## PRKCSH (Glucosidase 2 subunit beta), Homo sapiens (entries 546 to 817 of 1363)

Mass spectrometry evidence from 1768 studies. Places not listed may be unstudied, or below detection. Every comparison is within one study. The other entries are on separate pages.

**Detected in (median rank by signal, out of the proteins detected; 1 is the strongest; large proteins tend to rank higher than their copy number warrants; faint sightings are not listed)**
- iPSC-derived endothelial cells | #480 of 6700 (1 study)
- stem cell-derived cerebral organoids | #430 of 5600 (1 study)
- amnion | #270 of 2100 (1 study)
- HCA2 fibroblasts | #260 of 2000 (1 study)
- pancreatic cancer cells | #460 of 6300 (3 studies, 68 to 660)
- colon mucosa | #360 of 3700 (4 studies, 260 to 640)
- SK-BR-3 cells | #440 of 5600 (3 studies, 140 to 700)
- JSQ-3 cells | #330 of 3300 (1 study)
- prostate | #290 of 2500 (5 studies, 130 to 420)
- jejunal enterocytes | #460 of 6200 (1 study)
- HPB-ALL cells | #330 of 3200 (1 study)
- endothelial cells | #300 of 2700 (2 studies, 97 to 510)
- SD-1 cells | #440 of 5700 (1 study)
- A549-hACE2 cells (Homo sapiens with Severe acute respiratory syndrome coronavirus 2) | #480 of 6700 (1 study)
- epidermal keratinocytes | #320 of 2900 (3 studies, 260 to 550)
- Hs 766T cells | #290 of 2400 (2 studies)
- Tig120 fibroblasts | #350 of 3500 (1 study)
- hepatocyte-like cells | #340 of 3300 (1 study)
- ovary | #360 of 3600 (2 studies, 260 to 450)
- hepatocyte spheroids | #340 of 3200 (3 studies, 260 to 580)
- UM-UC-3 cells | #390 of 4100 (2 studies, 260 to 510)
- glioblastoma | #350 of 3400 (8 studies, middle half 270 to 450)
- iPSC-derived cardiomyocyte differentiation culture | #400 of 4400 (1 study)
- iPSC-derived neurons | #500 of 6800 (6 studies, 240 to 2700)
- internal thoracic artery endothelial cells | #330 of 3000 (1 study)
- pancreas | #360 of 3600 (6 studies, 210 to 620)
- A673 cells | #470 of 5900 (2 studies, 120 to 810)
- kidney cortex | #340 of 3100 (3 studies, 100 to 830)
- NLF cells | #360 of 3600 (1 study)
- foreskin fibroblasts | #330 of 3000 (3 studies, 170 to 410)
- exocrine pancreas | #460 of 5800 (2 studies, 440 to 490)
- RPTEC/TERT1 cells | #350 of 3300 (2 studies, 340 to 370)
- PANC-1 cells | #290 of 2200 (9 studies, middle half 190 to 330)
- differentiated neurons | #350 of 3200 (1 study)
- melanoma | #520 of 7300 (3 studies, 280 to 680)
- iPSC-derived neural stem cells (Homo sapiens with Zika virus) | #240 of 1500 (1 study)
- A549-ACE2 cells (Homo sapiens with Severe acute respiratory syndrome coronavirus 2) | #460 of 5700 (3 studies, 280 to 470)
- CHLA-266 cells | #320 of 2700 (1 study)
- SKM-1 cells | #480 of 6000 (1 study)
- SU-DIPGXIII cells | #320 of 2600 (1 study)
- keratinocytes | #400 of 4100 (6 studies, 280 to 470)
- ovarian clear cell carcinoma cells | #490 of 6100 (1 study)
- menstrual blood-derived mesenchymal stem cells | #220 of 1300 (1 study)
- HPAC cells | #310 of 2400 (3 studies, 270 to 450)
- SW1710 cells | #320 of 2500 (1 study)
- iPSC-derived cortical neurons | #470 of 5500 (2 studies, 280 to 660)
- MCF10A cells | #370 of 3400 (11 studies, middle half 320 to 470)
- thoracic aorta | #520 of 6800 (1 study)
- activated CD4+ T cells | #370 of 3400 (1 study)
- NBL-S cells | #400 of 3900 (1 study)
- intestinal epithelial cell monolayers | #470 of 5500 (1 study)
- meningioma | #210 of 1100 (3 studies, 200 to 220)
- H1944 cells | #330 of 2700 (1 study)
- triple-negative breast cancer cells | #300 of 2300 (1 study)
- CD8+ T cell clones | #340 of 2800 (1 study)
- colon submucosa/wall | #350 of 3000 (1 study)
- induced neurons | #490 of 5900 (5 studies, 230 to 1100)
- iPSC-derived macrophages | #430 of 4500 (4 studies, 360 to 440)
- blood neutrophils | #400 of 3800 (9 studies, middle half 270 to 550)
- OV81.2 cells | #550 of 7200 (1 study)
- JeKo-1 cells | #480 of 5500 (1 study)
- LN-229 cells | #290 of 2000 (2 studies, 180 to 400)
- P12-ICHIKAWA cells | #380 of 3300 (1 study)
- tear fluid | #320 of 2400 (7 studies, 170 to 530)
- lung | #360 of 3100 (11 studies, middle half 280 to 590)
- naive B cells | #380 of 3300 (2 studies, 250 to 510)
- HepaRG cells | #310 of 2200 (3 studies, 240 to 350)
- paraganglioma | #390 of 3500 (1 study)
- A549-ACE2 cells (Homo sapiens with Severe acute respiratory syndrome-related coronavirus) | #500 of 5700 (1 study)
- Huh1 cells | #510 of 5900 (2 studies, 490 to 520)
- NCI-H23 cells | #490 of 5400 (2 studies, 270 to 720)
- OE19 cells | #380 of 3200 (1 study)
- PL45 cells | #340 of 2500 (1 study)
- urinary bladder | #370 of 3100 (2 studies, 260 to 490)
- HEK293T cells (Homo sapiens with Human immunodeficiency virus 1) | #190 of 800 (1 study)
- Patu-T cells | #360 of 2800 (1 study)
- hepatic progenitor cells | #390 of 3400 (1 study)
- adipocytes | #410 of 3700 (2 studies, 260 to 560)
- lymph node perfusate | #260 of 1500 (1 study)
- distal colon | #270 of 1600 (1 study)
- frontal lobe | #380 of 3000 (1 study)
- MOLT-16 cells | #400 of 3400 (1 study)
- 786-O cells | #300 of 1900 (2 studies, 300 to 310)
- pancreatic tumor stroma | #300 of 1900 (1 study)
- HK-2 cells | #470 of 4600 (2 studies, 200 to 750)
- BJ fibroblasts | #350 of 2500 (1 study)
- bile duct | #370 of 2800 (2 studies, 330 to 400)
- osteoblasts | #590 of 7100 (1 study)
- cortical neurons | #320 of 2200 (1 study)
- amniotic fluid cells | #290 of 1800 (3 studies, 150 to 510)
- exocrine pancreas parenchyma | #350 of 2500 (1 study)
- small airway | #360 of 2600 (1 study)
- monocytes (Homo sapiens with Zika virus) | #380 of 2800 (1 study)
- oral squamous cell carcinoma | #480 of 4600 (1 study)
- HEL92.1.7 cells | #540 of 5800 (1 study)
- HEK293T cells (Homo sapiens with Human immunodeficiency virus 2) | #200 of 820 (1 study)
- MUTZ-3 cells | #460 of 4200 (1 study)
- epithelium overlying fibroblastic foci | #360 of 2500 (1 study)
- buccal epithelial cells | #150 of 440 (1 study)
- CD34+ hematopoietic stem/progenitor cells | #600 of 7000 (1 study)
- tonsil | #430 of 3600 (2 studies, 260 to 600)
- induced regulatory T cells | #420 of 3500 (1 study)
- IMR-32 cells | #400 of 3200 (1 study)
- coronary artery | #210 of 880 (1 study)
- CD4+ T cells | #520 of 5200 (4 studies, 470 to 650)
- HFE cells | #300 of 1700 (1 study)
- ACHN cells | #420 of 3400 (1 study)
- RC-K8 cells | #640 of 7800 (1 study)
- RKO cells | #530 of 5200 (9 studies, middle half 330 to 760)
- iPSC-derived cardioids | #500 of 4600 (1 study)
- blood platelets | #320 of 1900 (3 studies, 300 to 340)
- naive T cells | #540 of 5400 (1 study)
- MOLT-4 cells | #550 of 5600 (2 studies, 510 to 590)
- placenta barrier model | #620 of 7000 (1 study)
- proximal colon | #290 of 1600 (1 study)
- SW480 and SW620 cells | #450 of 3700 (1 study)
- A549 cells (Homo sapiens with Severe acute respiratory syndrome coronavirus 2) | #480 of 4100 (4 studies, 400 to 670)
- ES-2 cells | #520 of 4800 (1 study)
- Caki-2 cells | #340 of 2100 (2 studies, 290 to 400)
- kidney | #410 of 3000 (9 studies, middle half 240 to 710)
- colorectal tumor | #480 of 4000 (5 studies, 190 to 870)
- dorsolateral prefrontal cortex | #400 of 2800 (1 study)
- embryoid bodies | #640 of 7200 (1 study)
- HaCaT cells | #360 of 2300 (10 studies, middle half 280 to 490)
- CFPAC-1 cells | #360 of 2200 (2 studies, 350 to 360)
- HaCaT cells (Homo sapiens with Human alphaherpesvirus 1) | #580 of 5800 (1 study)
- perirhinal cortex | #540 of 4900 (1 study)
- HBLAK cells | #380 of 2400 (1 study)
- lymph node | #350 of 2000 (1 study)
- SUIT-2 cells | #370 of 2300 (2 studies, 340 to 400)
- circulating osteoprogenitor cells | #420 of 2900 (1 study)
- pheochromocytoma cells | #470 of 3600 (1 study)
- iPSC-derived neural stem cells | #300 of 1500 (1 study)
- breast cell lines | #380 of 2300 (1 study)
- HMy2.C1R cells | #700 of 7700 (1 study)
- aortic valve | #490 of 3800 (1 study)
- iPS cells | #460 of 3400 (5 studies, 240 to 500)
- H4 neuroglioma cells | #470 of 3500 (1 study)
- OSU-CLL cells | #230 of 840 (1 study)
- iPSC-derived neural stem cells (Homo sapiens with Dengue virus) | #310 of 1500 (1 study)
- craniopharyngioma | #480 of 3600 (1 study)
- HPDE cells | #400 of 2500 (1 study)
- articular cartilage | #500 of 3800 (2 studies, 240 to 760)
- ACH-3P cells | #410 of 2600 (1 study)
- epiretinal membrane | #270 of 1200 (1 study)
- skin | #440 of 2900 (13 studies, middle half 300 to 680)
- LM2 cells | #700 of 7400 (1 study)
- T cells | #500 of 3700 (7 studies, 110 to 820)
- iPSC-derived neuronal cells | #710 of 7600 (1 study)
- intrahepatic cholangiocarcinoma cell lines | #420 of 2700 (1 study)
- motor cortex | #450 of 3000 (1 study)
- terminal ileum | #320 of 1500 (1 study)
- differentiated SH-SY5Y cells | #300 of 1300 (1 study)
- entorhinal cortex | #580 of 4800 (1 study)
- oral squamous cell carcinoma tissue | #340 of 1700 (1 study)
- BE(2)-C cells | #610 of 5400 (2 studies, 560 to 660)
- GP2d cells | #660 of 6200 (1 study)
- uterine fluid | #410 of 2400 (1 study)
- alveolar type 2 epithelial cells | #430 of 2600 (1 study)
- carotid artery | #390 of 2200 (1 study)
- KM12 cells | #630 of 5500 (2 studies, 460 to 800)
- ReN-derived astrocytes | #410 of 2300 (1 study)
- lung airway cells | #330 of 1500 (1 study)
- LNCaP-abl cells | #370 of 1900 (1 study)
- IMR-90 cells | #740 of 7500 (1 study)
- subcutaneous adipose tissue | #480 of 3100 (4 studies, 230 to 550)
- pancreatic stroma | #390 of 2000 (1 study)
- CD8+ T cells | #430 of 2400 (4 studies, 200 to 690)
- SUIT-2.028 cells | #370 of 1700 (1 study)
- HUVEC-CS cells | #690 of 5900 (1 study)
- epidermis | #380 of 1900 (5 studies, 94 to 480)
- feces | #220 of 610 (1 study)
- right atrium | #650 of 5200 (2 studies, 610 to 700)
- infrarenal aorta | #440 of 2300 (1 study)
- regulatory T cells | #500 of 3100 (1 study)
- podocytes | #470 of 2700 (2 studies, 100 to 830)
- RT-112 cells | #460 of 2600 (2 studies, 300 to 620)
- SiHa cells | #350 of 1400 (1 study)
- Ramos cells | #620 of 4500 (5 studies, 440 to 670)
- intestine | #450 of 2400 (2 studies, 190 to 710)
- kidney tubules | #660 of 5000 (1 study)
- bronchoalveolar lavage fluid | #400 of 1800 (5 studies, 160 to 1100)
- tear fluid and conjunctival cells | #310 of 1100 (1 study)
- lymphoblastoid cells | #560 of 3600 (2 studies, 280 to 850)
- kidney tubulointerstitium | #770 of 6800 (1 study)
- esophagus | #500 of 2800 (6 studies, 330 to 1200)
- monocyte-derived dendritic cells | #440 of 2100 (1 study)
- gingival epithelial cells | #320 of 1100 (1 study)
- retina | #610 of 4100 (2 studies, 480 to 740)
- tubulointerstitium | #340 of 1300 (1 study)
- muscle-tendon tissue | #520 of 3000 (1 study)
- A549 cells (Homo sapiens with Influenza B virus) | #700 of 5300 (1 study)
- VM-Cub-1 cells | #470 of 2400 (1 study)
- glomerulus | #410 of 1800 (5 studies, 180 to 1100)
- olfactory mucosa | #560 of 3300 (1 study)
- leukocytes | #290 of 880 (1 study)
- blastocyst | #740 of 5800 (1 study)
- skin organoid epidermis | #830 of 7100 (1 study)
- fibroblastic foci | #440 of 2000 (2 studies, 360 to 520)
- bone marrow mesenchymal stem cells | #630 of 4000 (3 studies, 170 to 780)
- skull | #640 of 4200 (2 studies, 240 to 1100)
- OE33 cells | #670 of 4600 (2 studies, 250 to 1100)
- PSN1 cells | #950 of 8900 (1 study)
- nasal epithelium ALI culture (Homo sapiens with Severe acute respiratory syndrome coronavirus 2) | #660 of 4300 (1 study)
- left atrial appendage | #480 of 2200 (1 study)
- blood | #600 of 3400 (1 study)
- B cells | #550 of 2900 (3 studies, 300 to 830)
- skeletal muscle myotubes | #600 of 3400 (2 studies, 470 to 740)
- glomeruli | #420 of 1600 (3 studies, 270 to 1000)
- cardiac microtissue | #600 of 3300 (1 study)
- nasal epithelium ALI culture | #680 of 4300 (1 study)
- left atrium | #760 of 5300 (1 study)
- CA1 region of hippocampus | #760 of 5300 (1 study)
- hippocampal graft (Homo sapiens with Mus musculus) | #920 of 7600 (1 study)
- transplanted colon organoids | #720 of 4700 (1 study)
- brain | #710 of 4500 (4 studies, 580 to 1500)
- left ventricle | #760 of 5000 (5 studies, 560 to 1100)
- epidermis of skin equivalent | #650 of 3700 (1 study)
- myospheres | #530 of 2500 (1 study)
- colorectal adenoma | #780 of 5200 (2 studies, 590 to 970)
- tumor interstitial fluid | #400 of 1400 (2 studies, 260 to 550)
- kidney stone | #220 of 400 (1 study)
- thrombus | #460 of 1800 (2 studies, 430 to 490)
- breast | #480 of 1900 (5 studies, 300 to 540)
- gingival crevicular fluid (Homo sapiens with microbial community) | #540 of 2500 (1 study)
- uterosacral ligament | #320 of 870 (1 study)
- rectal cancer | #700 of 4000 (1 study)
- pelvis bone marrow | #820 of 5500 (1 study)
- high-grade glioma | #650 of 3500 (2 studies, 420 to 870)
- blood plasma | #270 of 600 (6 studies, 90 to 600)
- pancreatic ductal adenocarcinoma xenograft (Homo sapiens with Mus musculus) | #590 of 2800 (1 study)
- C1R cells | #530 of 2200 (1 study)
- anterior lens capsule | #820 of 5500 (1 study)
- femoral artery | #680 of 3600 (1 study)
- ChiPS4 cells | #700 of 3900 (1 study)
- NUGC cells | #530 of 2200 (1 study)
- hippocampus | #730 of 4100 (4 studies, 620 to 800)
- HD-MB03 cells | #750 of 4300 (2 studies, 700 to 790)
- CD3+ T cells | #630 of 3100 (1 study)
- MKN cells | #540 of 2200 (1 study)
- vitreous humor | #290 of 650 (2 studies, 150 to 430)
- conventional CD4+ T cells | #620 of 3000 (1 study)
- 3D intestinal model | #380 of 1100 (1 study)
- visceral adipose tissue | #550 of 2300 (3 studies, 230 to 600)
- Purkinje cells | #670 of 3400 (1 study)
- cerebrospinal fluid | #330 of 820 (24 studies, middle half 300 to 410)
- seminal vesicle | #490 of 1800 (1 study)
- HEL cells | #860 of 5500 (1 study)
- infected red blood cells (Plasmodium falciparum with Homo sapiens) | #500 of 1900 (1 study)
- SNU-475 cells | #380 of 1000 (1 study)
- dental pulp | #350 of 870 (1 study)
- sputum | #510 of 1800 (3 studies, 360 to 710)
- cardiac organoids | #860 of 5200 (2 studies, 700 to 1000)
- sonicate fluid | #520 of 1900 (2 studies, 400 to 630)
- dermal interstitial fluid | #430 of 1300 (1 study)
- breast milk | #260 of 460 (1 study)
- ventricular zone | #620 of 2600 (1 study)
- aqueous humor | #370 of 940 (4 studies, 330 to 460)
- mature scar | #460 of 1400 (1 study)
- carotid atherosclerotic plaque | #670 of 3000 (2 studies, 300 to 1000)
- 3D bone model | #710 of 3300 (1 study)
- nasal secretions | #460 of 1400 (1 study)
- sweat | #370 of 920 (2 studies, 360 to 390)
- intermediate monocytes | #790 of 4100 (1 study)
- heart left ventricle | #690 of 3100 (5 studies, 430 to 1500)
- breast lobules | #370 of 900 (1 study)
- skull bone marrow | #820 of 4300 (1 study)
- K029A cells | #1000 of 6600 (1 study)
- esophageal epithelium | #630 of 2500 (1 study)
- alveoli | #480 of 1400 (1 study)
- duodenum | #470 of 1300 (2 studies, 390 to 550)
- gingival crevicular fluid | #390 of 880 (1 study)